Dmel\CG14696 (Arrestin C-terminal-like domain-containing protein) in Drosophila melanogaster [Q9VGU7]

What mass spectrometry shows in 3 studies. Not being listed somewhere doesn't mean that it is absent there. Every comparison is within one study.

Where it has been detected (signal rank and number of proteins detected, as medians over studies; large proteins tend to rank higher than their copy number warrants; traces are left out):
testis [no. 2500 of 5700 (1 study)]
prepupa [no. 4600 of 6900 (1 study)]

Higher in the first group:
RpS3 heterozygous mutant vs wild type, in wing imaginal discs of third-instar larvae of Drosophila melanogaster: 1.5× (n=3)